== Saccharomyces cerevisiae FMP46 Putative redox protein FMP46, mitochondrial ==

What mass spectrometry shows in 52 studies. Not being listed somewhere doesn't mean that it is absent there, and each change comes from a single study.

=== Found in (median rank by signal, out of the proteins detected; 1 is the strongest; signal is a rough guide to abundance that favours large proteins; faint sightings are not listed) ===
- colonies — rank 1100 of 2500 (1 study)
- cultured cells — rank 1500 of 3500 (42 studies, middle half 1100 to 2000)
- meiotic cells — rank 1500 of 2600 (1 study)

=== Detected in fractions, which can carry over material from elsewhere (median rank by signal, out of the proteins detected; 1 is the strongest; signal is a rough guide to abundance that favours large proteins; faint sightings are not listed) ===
- cultured cells, mitochondria — rank 320 of 2700 (4 studies, 160 to 850)

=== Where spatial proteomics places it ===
- mitochondrion — yeast cells

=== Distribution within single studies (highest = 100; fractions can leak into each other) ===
- fractions of cultured cells: 30 kDa filter retentate 100, 50 kDa filter retentate 40, 100 kDa filter retentate 35

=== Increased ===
- tunicamycin (4 h) vs untreated [wild-type Saccharomyces cerevisiae cells grown in SCD medium]: 4.4x (n=4)
- rpn4 deletion vs wild type, both untreated [wild-type Saccharomyces cerevisiae cells grown in SCD medium]: 1.8x (n=4)
- tunicamycin (4 h) vs untreated, in rpn4 deletion cells [wild-type Saccharomyces cerevisiae cells grown in SCD medium]: 3.1x (n=4)
- ups1Δ vs wild type [Saccharomyces cerevisiae cells grown in synthetic complete glucose medium]: 2.5x (n=4)
- 2 ug/ml tunicamycin (3 h) vs untreated [whole-cell homogenate of Saccharomyces cerevisiae (strain SSY122) cells grown in SCD medium]: 2.6x (n=3)
- ethanol vs glucose as carbon source, wild type [Saccharomyces cerevisiae cells]: 2.8x (n=4)

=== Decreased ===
- Hsf1 depletion with Msn2/Msn4 deletion vs wild type, at 42 °C for 60 min [Saccharomyces cerevisiae cells]: 3x (n=3)
- 2 h recovery vs YPE growth, wild type [Saccharomyces cerevisiae cells]: 1.7x (n=3)
- 37 °C vs 23 °C in wild type [mitochondria isolated from Saccharomyces cerevisiae YPH499 cells]: 1.9x (n=4)

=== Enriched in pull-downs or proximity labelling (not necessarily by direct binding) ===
- intermembrane space APEX vs no APEX, wild type [streptavidin pull-downs of biotinylated proteins from isolated mitochondria of Saccharomyces cerevisiae]: quantified only in WT IMS-APEX (n=4)